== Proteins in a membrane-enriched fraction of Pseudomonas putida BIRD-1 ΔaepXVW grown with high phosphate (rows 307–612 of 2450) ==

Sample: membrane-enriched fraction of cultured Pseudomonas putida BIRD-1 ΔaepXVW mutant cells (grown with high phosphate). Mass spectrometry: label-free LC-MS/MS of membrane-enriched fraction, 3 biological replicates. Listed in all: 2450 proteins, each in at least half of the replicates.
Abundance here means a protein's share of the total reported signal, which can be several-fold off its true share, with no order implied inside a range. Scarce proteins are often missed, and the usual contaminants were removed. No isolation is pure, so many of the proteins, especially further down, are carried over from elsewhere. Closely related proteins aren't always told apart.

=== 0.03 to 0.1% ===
aapJ; accC; acdA; algY; amiD; argD; argJ; arlY; aroF; arpB; aspA; atpB_2; braG; cheA; cheW; clpX; cstA; cysB; cysD; cysS; ddl; dnaA; efp; engA; eno.
fadA; fleN; fumC_2; gatB; gcvP_2; gcvT; gcvT_2; glmM; glnE; gltB; gltX; glyQ; gnd; hemL; hepA; hisS; hsdR; htpX; ilvD; ilvH; ispB; ivd; kdsA; lepA; leuB.
leuS; lon_2; lsfA; mdoG; mexF; mmsA; mmsB; modA; mqo1; mraW; murC; murD; murG; nadB; nadC; ntrB; nuoCD; oadA; ompR; oxaA; panC; parC; pgk; pheA; pheS.
pip; pmbA; polA; potF_2; Import inner membrane translocase (PPUBIRD1_0022); Acyl-CoA dehydrogenase domain-containing protein (PPUBIRD1_0188); Diguanylate cyclase/phosphodiesterase (PPUBIRD1_0195); HlyD family type I secretion membrane fusion protein (PPUBIRD1_0196); Toxin secretion ATP-binding protein (PPUBIRD1_0197); Uroporphyrin-III C-methyltransferase, putative (PPUBIRD1_0218); AsmA family protein (PPUBIRD1_0316); Acyl-CoA dehydrogenase domain-containing protein (PPUBIRD1_0407); Hypothetical protein, conserved (PPUBIRD1_0433); Spermidine/putrescine ABC transporter ATPase (PPUBIRD1_0449); Polyamine ABC transporter, periplasmic polyamine-binding protein (PPUBIRD1_0450); Anthranilate synthase component 1 (PPUBIRD1_0455); Hypothetical protein, conserved (PPUBIRD1_0547); Acetyltransferase (PPUBIRD1_0590); UDP-N-acetylmuramate (PPUBIRD1_0596); Hypothetical protein, conserved (PPUBIRD1_0599); Hypothetical protein, conserved (PPUBIRD1_0614); Hypothetical protein, conserved (PPUBIRD1_0626); Dehydratase (PPUBIRD1_0630); DNA uptake lipoprotein-like protein (PPUBIRD1_0673); Translation-associated GTPase (PPUBIRD1_0765).
OmpA/MotB domain-containing protein (PPUBIRD1_0819); TolC family type I secretion outer membrane protein (PPUBIRD1_0851); Ornithine decarboxylase (PPUBIRD1_0915); ABC transporter related protein (PPUBIRD1_1006); Hypothetical protein, conserved (PPUBIRD1_1048); Porin B (PPUBIRD1_1069); Polar amino acid ABC transporter inner membrane subunit (PPUBIRD1_1120); Methionyl-tRNA synthetase (PPUBIRD1_1147); Acyl-homoserine lactone acylase quiP (PPUBIRD1_1157); OmpA/MotB domain protein (PPUBIRD1_1168); Pyridoxine/pyridoxamine 5-phosphate oxidase (PPUBIRD1_1175); Hypothetical protein, conserved (PPUBIRD1_1268); Hypothetical protein, conserved (PPUBIRD1_1287); Nitroreductase (PPUBIRD1_1310); AAA family ATPase (PPUBIRD1_1326); Cysteine synthase A (PPUBIRD1_1328); Long-chain-fatty-acid--CoA ligase (PPUBIRD1_1349); 3-oxoacyl-(acyl carrier protein) synthase III (PPUBIRD1_1353); DEAD/DEAH box helicase domain-containing protein (PPUBIRD1_1366); Methyl-accepting chemotaxis sensory transducer (PPUBIRD1_1378); Nitroreductase (PPUBIRD1_1393); Acetyl-coenzyme A synthetase 1 (PPUBIRD1_1414); Succinylglutamate desuccinylase (PPUBIRD1_1427); 2-oxoisovalerate dehydrogenase subunit beta (PPUBIRD1_1440); 2-oxoisovalerate dehydrogenase subunit alpha (PPUBIRD1_1441).
GntR family transcriptional regulator (PPUBIRD1_1572); SyrP protein, putative (PPUBIRD1_1627); Tyrocidine synthase 3 (PPUBIRD1_1628); Hypothetical protein, conserved (PPUBIRD1_1683); Alpha amylase, catalytic region (PPUBIRD1_1763); glycogen debranching enzyme GlgX (PPUBIRD1_1769); Malto-oligosyltrehalose synthase (PPUBIRD1_1772); Putative periplasmic protease (PPUBIRD1_1885); Beta-ketothiolase (PPUBIRD1_2008); Glutathione S-transferase family protein (PPUBIRD1_2020); Decarboxylase family protein (PPUBIRD1_2066); Redoxin domain-containing protein (PPUBIRD1_2206); Phosphoglucomutase (PPUBIRD1_2214); Probable quinate dehydrogenase (PPUBIRD1_2225); Enoyl-CoA hydratase/isomerase (PPUBIRD1_2301); Glyceraldehyde-3-phosphate dehydrogenase, putative (PPUBIRD1_2348); 4-hydroxyphenylpyruvate dioxygenase (PPUBIRD1_2355); ThiJ/PfpI domain protein (PPUBIRD1_2357); RND efflux system outer membrane lipoprotein (PPUBIRD1_2361); Aldo/keto reductase (PPUBIRD1_2562); Protein-tyrosine kinase (PPUBIRD1_2605); Hypothetical protein, conserved (PPUBIRD1_2607); Response regulator (PPUBIRD1_2733); Putative glutathione S-transferase YghU (PPUBIRD1_2802); Saccharopine dehydrogenase (PPUBIRD1_2807).
Glutaminyl-tRNA synthetase (PPUBIRD1_2832); Peptidyl-prolyl cis-trans isomerase, cyclophilin type (PPUBIRD1_2833); Pyridine nucleotide-disulfide oxidoreductase family protein (PPUBIRD1_2868); Hypothetical protein, conserved (PPUBIRD1_2882); Alcohol dehydrogenase, zinc-containing (PPUBIRD1_2907); Hypothetical protein, conserved (PPUBIRD1_2985); Sulfite reductase (ferredoxin) (PPUBIRD1_3315); Peptidase M14, carboxypeptidase A (PPUBIRD1_3323); Extracellular solute-binding protein, family 1 (PPUBIRD1_3389); Methyl-accepting chemotaxis transducer (PPUBIRD1_3405); Transaldolase (PPUBIRD1_3486); Glycerophosphoryl diester phosphodiesterase (PPUBIRD1_3502); Universal stress protein (PPUBIRD1_3520); Lytic transglycosylase, catalytic (PPUBIRD1_3522); Putative lipoprotein (PPUBIRD1_3532); Methyl-accepting chemotaxis sensory transducer (PPUBIRD1_3540); Hypothetical protein, conserved (PPUBIRD1_3546); Acetyl-coenzyme A carboxylase carboxyl transferase subunit beta (PPUBIRD1_3674); LysR family transcriptional regulator (PPUBIRD1_3684); Diguanylate cyclase/phosphodiesterase with PAS/PAC and GAF sensor(s) (PPUBIRD1_3685); Malonyl CoA-acyl carrier protein transacylase (PPUBIRD1_3710); Lipopolysaccharide biosynthesis protein (PPUBIRD1_3805); Polysaccharide export protein (PPUBIRD1_3806); 3-deoxy-D-manno-octulosonate cytidylyltransferase (PPUBIRD1_3811); Polysaccharide biosynthesis protein (PPUBIRD1_3833).
3-phosphoshikimate 1-carboxyvinyltransferase (PPUBIRD1_3843); Phosphoserine aminotransferase (PPUBIRD1_3845); Alcohol dehydrogenase, zinc-containing (PPUBIRD1_3897); GTP pyrophosphokinase (PPUBIRD1_3961); Outer membrane chaperone Skp (OmpH) (PPUBIRD1_4015); 2,3,4,5-tetrahydropyridine-2-carboxylate N-succinyltransferase DapD (PPUBIRD1_4030); Acriflavin resistance protein (PPUBIRD1_4043); Efflux transporter, RND family, MFP subunit (PPUBIRD1_4044); Phosphoenolpyruvate carboxylase (PPUBIRD1_4054); OmpA/MotB domain protein (PPUBIRD1_4057); Response regulator/GGDEF domain-containing protein (PPUBIRD1_4065); Methyl-accepting chemotaxis sensory transducer (PPUBIRD1_4071); Hypothetical protein, conserved (PPUBIRD1_4072); Hypothetical protein, conserved (PPUBIRD1_4190); Transcriptional regulator MvaT, P16 subunit (PPUBIRD1_4196); Transport-associated protein (PPUBIRD1_4240); Tryptophanyl-tRNA synthetase (PPUBIRD1_4251); Gamma-glutamyltranspeptidase (PPUBIRD1_4355); Hypothetical protein, conserved (PPUBIRD1_4405); Dihydrodipicolinate reductase (PPUBIRD1_4427); AMP nucleosidase (PPUBIRD1_4562); Phosphoribosylamine--glycine ligase (PPUBIRD1_4607); Branched chain amino acid ABC transporter ATP-binding protein (PPUBIRD1_4650); Branched chain amino acid ABC transporter ATP-binding protein (PPUBIRD1_4651); Methyl-accepting chemotaxis sensory transducer (PPUBIRD1_4674).
Hypothetical protein, conserved (PPUBIRD1_4697); Bifunctional protein hldE (PPUBIRD1_4717); Response regulator receiver modulated diguanylate cyclase/phosphodiesterase with PAS/PAC sensor(s) (PPUBIRD1_4743); DEAD-box ATP dependent DNA helicase (PPUBIRD1_4766); Carboxyl-terminal protease (PPUBIRD1_4846); Cobyrinic acid a,c-diamide synthase (PPUBIRD1_4859); Sporulation domain protein (PPUBIRD1_4866); Rhodanese domain-containing protein (PPUBIRD1_4908); RND efflux transporter (PPUBIRD1_4968); Putative aminotransferase (PPUBIRD1_4977); Glutamine synthetase, putative (PPUBIRD1_4978); Glutamine synthetase, putative (PPUBIRD1_4979); Exopolyphosphatase (PPUBIRD1_5012); Phosphomannomutase/phosphoglucomutase (PPUBIRD1_5082); LysR family transcriptional regulator (PPUBIRD1_5102); proA; proB; prpB; pta; purU_2; rdgC; recA; ribBA; ribH; rlmL.
rplL; rpmG; rpsF; rpsL; rpsQ; rpsS; sdhB; secD; secY; sodA; spoT; stk; tolB; trpB; trpC; trxB; tyrB; tyrS; ubiG; upp; wecB; yajC.

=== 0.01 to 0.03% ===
algB; aroB; bioD; braC; cheB; cysA; exbD; fadB_2; hisA; hscA; infC; livG; map.
metH; mfd; msrA; ndpA; Hypothetical protein, conserved (PPUBIRD1_0144); Nicotinamide nucleotide transhydrogenase subunit alpha 1 (PPUBIRD1_0186); ACT domain-containing protein (PPUBIRD1_0393); Acyl-CoA dehydrogenase domain-containing protein (PPUBIRD1_0405); Hypothetical protein, conserved (PPUBIRD1_0553); Hypothetical protein, conserved (PPUBIRD1_0581); Putative ATP-dependent helicase (PPUBIRD1_0694); Hypothetical protein, conserved (PPUBIRD1_0806); HlyD family type I secretion membrane fusion protein (PPUBIRD1_0849).
Phosphonate ABC transporter periplasmic phosphonate-binding protein (PPUBIRD1_0873); TonB-dependent hemoglobin/transferrin/lactoferrin family receptor (PPUBIRD1_1056); Hypothetical protein, conserved (PPUBIRD1_1148); Pyridoxal-phosphate dependent enzyme family protein (PPUBIRD1_1162); Type IV pilus assembly PilZ (PPUBIRD1_1445); Response regulator receiver protein (PPUBIRD1_1496); Efflux transporter, RND family, MFP subunit (PPUBIRD1_1641); NADH-quinone oxidoreductase subunit G (PPUBIRD1_1726); Carbamoyl-phosphate synthase L chain, ATP-binding protein (PPUBIRD1_1757); Malto-oligosyltrehalose trehalohydrolase (PPUBIRD1_1774); Branched-chain amino acid aminotransferase (PPUBIRD1_2284); Hypothetical protein, conserved (PPUBIRD1_2547); Glycosyl transferase, putative (PPUBIRD1_2597).
DEAD-box ATP dependent DNA helicase (PPUBIRD1_3747); Glucose-1-phosphate thymidylyltransferase (PPUBIRD1_3825); Peptidase M23B (PPUBIRD1_3993); Fumarylacetoacetase (PPUBIRD1_4315); Putative two component, sigma54 specific, transcriptional regulator, Fis family (PPUBIRD1_4397); Hypothetical protein, conserved (PPUBIRD1_4488); Lytic murein transglycosylase (PPUBIRD1_4581); Lipid A export ATP-binding/permease protein msbA (PPUBIRD1_4718); Amine oxidase (PPUBIRD1_4769); Acriflavin resistance protein (PPUBIRD1_4967); Adenylate cyclase (PPUBIRD1_4982); Secretion protein HlyD family protein (PPUBIRD1_5002); prpD.
psd; rplT; rpmC; rpmI; secB; thiC; tolQ.